Title: C4BPB, C4b-binding protein beta chain, Homo sapiens [P20851]

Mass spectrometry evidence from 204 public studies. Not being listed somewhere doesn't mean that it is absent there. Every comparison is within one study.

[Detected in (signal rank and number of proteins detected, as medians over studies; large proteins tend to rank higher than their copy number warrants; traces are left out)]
• carotid atherosclerotic plaque [no. 220 of 4400 (1 study)]
• blood plasma (Homo sapiens with Severe acute respiratory syndrome coronavirus 2) [no. 97 of 290 (1 study)]
• aortic valve [no. 360 of 3800 (1 study)]
• thrombus [no. 300 of 2300 (1 study)]
• surgical drain fluid [no. 270 of 1700 (1 study)]
• blood serum [no. 140 of 380 (26 studies, middle half 120 to 160)]
• blood plasma [no. 140 of 360 (61 studies, middle half 110 to 160)]
• infected red blood cells (Plasmodium falciparum with Homo sapiens) [no. 320 of 1900 (1 study)]
• dermal interstitial fluid [no. 200 of 480 (1 study)]
• synovial fluid [no. 190 of 400 (2 studies, 140 to 240)]
• drain fluid [no. 370 of 1500 (1 study)]
• exhaled breath condensate [no. 160 of 270 (1 study)]
• follicular fluid [no. 410 of 980 (1 study)]
• intervertebral disc [no. 530 of 1400 (1 study)]
• pleura [no. 1100 of 5500 (1 study)]
• wound fluid [no. 410 of 750 (1 study)]
• bile [no. 690 of 2000 (2 studies, 440 to 940)]
• sonicate fluid [no. 820 of 2700 (1 study)]
• blood [no. 770 of 2100 (2 studies, 470 to 1100)]
• carotid artery [no. 800 of 2200 (1 study)]
• thoracic aorta [no. 1400 of 6800 (1 study)]
• urine [no. 730 of 1500 (4 studies, 590 to 1200)]
• intervertebral disc (Homo sapiens with Mycobacterium tuberculosis) [no. 700 of 1400 (1 study)]
• femoral artery [no. 1100 of 3600 (1 study)]
• synovial membrane [no. 1700 of 7000 (1 study)]
• outer annulus fibrosus [no. 850 of 1500 (1 study)]
• breast [no. 2000 of 7300 (1 study)]
• bronchoalveolar lavage fluid [no. 1100 of 1800 (1 study)]
• craniopharyngioma [no. 1900 of 5300 (1 study)]
• lung [no. 2500 of 8800 (3 studies, 2400 to 5100)]
• exocrine pancreas parenchyma [no. 2100 of 5900 (1 study)]
• head and neck squamous cell carcinoma tumor [no. 2600 of 9200 (1 study)]
• skull bone marrow [no. 2000 of 4300 (1 study)]
• ECRF24 cells [no. 1800 of 3300 (1 study)]
• occipital artery [no. 2000 of 4200 (1 study)]
• pancreatic tumor [no. 2900 of 8200 (2 studies, 2600 to 3200)]
• monocytes [no. 1800 of 3000 (1 study)]
• meninges [no. 1900 of 3100 (1 study)]
• pancreatic stroma [no. 2500 of 5300 (1 study)]
• tear fluid [no. 2000 of 3100 (3 studies)]
• skin [no. 2100 of 3400 (3 studies, 1900 to 2500)]
• liver metastasis [no. 3100 of 7000 (1 study)]
• skull [no. 2500 of 4200 (2 studies, 2000 to 3000)]
• liver [no. 2900 of 5000 (10 studies, middle half 2600 to 3200)]
• colon [no. 2900 of 4800 (3 studies, 530 to 3300)]
• hepatocytes [no. 3000 of 5100 (1 study)]
• metastatic pancreatic ductal adenocarcinoma tumor [no. 3500 of 7000 (1 study)]
• ovarian tumor [no. 3800 of 7700 (2 studies, 3500 to 4200)]
• urinary bladder [no. 3000 of 4600 (1 study)]
• temporal artery [no. 2900 of 4200 (1 study)]
• medulloblastoma [no. 4200 of 8200 (1 study)]
• medulloblastoma tumor [no. 4300 of 8300 (1 study)]
• naive T cells [no. 3800 of 5400 (1 study)]
• colorectal tumor [no. 5500 of 10000 (1 study)]
• kidney tubulointerstitium [no. 4600 of 6800 (1 study)]
• melanoma [no. 4900 of 7300 (1 study)]

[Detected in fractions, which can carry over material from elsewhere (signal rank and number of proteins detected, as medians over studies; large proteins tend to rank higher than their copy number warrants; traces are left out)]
• blood plasma, extracellular vesicles (Homo sapiens with Mycobacterium tuberculosis) [no. 24 of 140 (1 study)]
• blood plasma, extracellular vesicles [no. 76 of 730 (10 studies, middle half 48 to 99)]
• blood plasma, extracellular vesicles (Homo sapiens with Leishmania infantum) [no. 53 of 300 (1 study)]
• ascites, depleted of abundant proteins [no. 71 of 420 (1 study)]
• blood plasma, depleted of abundant proteins [no. 96 of 710 (24 studies, middle half 79 to 140)]
• blood serum, depleted of abundant proteins [no. 90 of 580 (9 studies, middle half 78 to 100)]
• ascites, extracellular vesicles [no. 150 of 1600 (2 studies, 100 to 200)]
• blood serum, pH 7 detergent phase fraction [no. 52 of 170 (1 study)]
• ascites, soluble fraction [no. 90 of 380 (1 study)]
• bone marrow, extracellular vesicles [no. 260 of 950 (1 study)]

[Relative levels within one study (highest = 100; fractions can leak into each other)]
• skull 100, pelvis 67, vertebra 46
• white adipose tissue 100, stromal vascular fraction 28
• fractions of blood plasma: depleted of abundant proteins 100, whole 15, extracellular vesicles 12

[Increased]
• dilated cardiomyopathy vs healthy controls, in blood plasma of adult humans depleted of 14 abundant proteins: 2.6x (n=25)
• COVID-19 patients vs healthy controls, in high-abundance-protein-depleted serum from adult humans: 1.5x (n=7)
• subarachnoid hemorrhage vs control, in cerebrospinal fluid from human patients: 4.7x (n=4)
• 2 days after wounding vs 1 day after wounding, in full-thickness skin biopsies from leg wounds of healthy older adults: 2.3x (n=14)
• 7 days after wounding vs 1 day after wounding, in full-thickness skin biopsies from leg wounds of healthy older adults: 2.2x (n=14)
• reconditioning with whole blood vs decellularized, in tissue-engineered human veins: 5.2x (n=15)

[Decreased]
• adrenocortical tumour vs normal adrenal tissue, in adrenal gland tissue from children: 3.5x (n=32)
• third trimester vs first trimester, unassisted conception, in blood plasma of women with a live birth after infertility: 2.4x (n=4)
• after vs before LVAD implantation in heart failure patients, in blood plasma of human adults with end-stage heart failure: 2.1x (n=10)
• triple-negative breast tumor vs matched adjacent non-tumor tissue, in surgically resected breast tissue from patients with triple-negative breast cancer: 3.4x (n=9)
• development group (neonates and infants) vs children and adults, in brain microvessels isolated from post-mortem human cortex: 3.2x (n=10)
• leakage vs no leakage on postoperative day 4, in postoperative abdominal drain fluid of patients after gastrointestinal surgery, postoperative day 4: 2.3x (n=8)
• neoplastic parenchyma vs histologically healthy acinar parenchyma, in microdissected parenchymal regions of pancreas from pancreatic ductal adenocarcinoma patients: 1.7x (n=9)

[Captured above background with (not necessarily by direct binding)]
• streptolysin O pull-down vs GFP alone, undiluted plasma, in Strep-Tactin pull-downs from pooled human blood plasma: quantified only in SLO undiluted (n=3, technical repeats)

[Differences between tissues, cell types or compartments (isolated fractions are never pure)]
• heparin cation exchange peak vs protein extract, in guanidine-HCl extracts of thoracic aortic aneurysm tissue from patients: 19x higher (n=4)
• extracellular vesicles vs neat plasma, in Homo sapiens blood plasma: 7.2x higher (n=2, technical repeats)
• IgA1 immune complex fraction vs monomeric IgA1 fraction, in Homo sapiens blood serum: quantified only in IgA1 immune complexes (n=11)
• cerebrospinal fluid vs blood plasma, medulloblastoma patients, in Homo sapiens extracellular vesicles: 12x lower (n=3)
• dermal interstitial fluid vs blood plasma, in Homo sapiens: 2.8x lower (n=5)
• hepatic stellate cells vs hepatocytes, in Homo sapiens: quantified only in Hepatocytes (n=3)
• liver sinusoidal endothelial cells vs hepatocytes, in Homo sapiens: quantified only in Hepatocytes (n=3)
• red blood cells vs dermal interstitial fluid, in Homo sapiens: 300x lower (n=5)
• skull vs vertebra, in Homo sapiens: 2.2x higher (n=15)
• subacromial bursa vs supraspinatus tendon, in Homo sapiens: 2.3x lower (n=7)
• synovial fluid vs blood plasma, in Homo sapiens: 1.9x lower (n=9)
• whole adipose tissue vs stromal vascular fraction, in Homo sapiens: 3.7x higher (n=7)